## LOC107912459 – Aspartic proteinase NANA, chloroplast, Gossypium hirsutum

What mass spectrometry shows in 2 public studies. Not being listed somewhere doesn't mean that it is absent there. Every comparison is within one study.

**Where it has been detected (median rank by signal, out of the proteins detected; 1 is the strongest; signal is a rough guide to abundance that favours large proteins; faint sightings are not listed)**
pollen, binucleate microspore stage [no. 210 of 4500 (1 study)]
pollen [no. 110 of 810 (1 study)]
pollen, uninucleate microspore stage [no. 1600 of 4400 (1 study)]
pollen, tetrad stage [no. 1700 of 4400 (1 study)]
leaf [no. 1700 of 3000 (1 study)]